opn1sw1, Opsin-1, short-wave-sensitive 1 in Danio rerio

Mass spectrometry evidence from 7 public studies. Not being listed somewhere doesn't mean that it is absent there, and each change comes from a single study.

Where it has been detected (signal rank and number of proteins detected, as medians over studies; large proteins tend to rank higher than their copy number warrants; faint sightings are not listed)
• retina [no. 39 of 1300 (1 study)]
• larva [no. 150 of 3500 (2 studies, 5 to 300)]
• eye [no. 170 of 1700 (2 studies, 160 to 180)]
• embryo [no. 710 of 7700 (1 study)]

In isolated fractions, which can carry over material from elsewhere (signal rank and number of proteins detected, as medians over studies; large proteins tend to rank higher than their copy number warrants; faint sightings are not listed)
• retina photoreceptors, outer segments [no. 63 of 1000 (1 study)]

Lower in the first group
• bbs1 knockout vs wild type, in whole eyes of adult zebrafish: 55× (n=4)
• eif2b3 knockout vs wild type, in deyolked whole zebrafish larvae: 4.8× (n=3)